# IFM1 Translation initiation factor IF-2, mitochondrial in Saccharomyces cerevisiae

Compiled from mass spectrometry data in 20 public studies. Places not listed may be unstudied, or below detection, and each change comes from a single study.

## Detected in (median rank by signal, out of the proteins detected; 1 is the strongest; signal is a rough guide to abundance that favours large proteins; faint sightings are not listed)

- cultured cells; #1900 of 3700 (14 studies, middle half 1600 to 2400)

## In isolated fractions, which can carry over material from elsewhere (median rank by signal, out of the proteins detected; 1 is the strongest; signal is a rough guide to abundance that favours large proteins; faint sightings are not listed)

- cultured cells, mitochondria; #690 of 2800 (5 studies, 180 to 870)
- cultured cells, 3,000 g pellet; #1000 of 3900 (1 study)

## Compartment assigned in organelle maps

- mitochondrion; yeast cells

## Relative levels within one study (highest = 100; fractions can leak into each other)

- fractions of cultured cells: 3,000 g pellet 100, 1,000 g pellet 67, 6,000 g pellet 17

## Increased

- two-compartment scale-down system with glucose gradients vs single well-mixed chemostat — glucose-limited chemostat cultures of Saccharomyces cerevisiae CEN.PK113-7D — 1.5× (n=18)
- oleate vs glucose as carbon source — whole cells of Saccharomyces cerevisiae strain BY4741 — 1.5× (n=4)